# Drosophila melanogaster Protein kinase C (Pkc98E)

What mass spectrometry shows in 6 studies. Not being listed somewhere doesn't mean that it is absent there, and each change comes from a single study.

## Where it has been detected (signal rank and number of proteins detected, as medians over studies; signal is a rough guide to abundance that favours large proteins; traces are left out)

head — #530 of 4600 (4 studies, 320 to 700)
larva — #1900 of 5000 (1 study)
prepupa — #4200 of 6900 (1 study)

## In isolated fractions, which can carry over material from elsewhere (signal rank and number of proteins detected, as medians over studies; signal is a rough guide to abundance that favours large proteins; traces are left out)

brain, mitochondria — #400 of 2000 (1 study)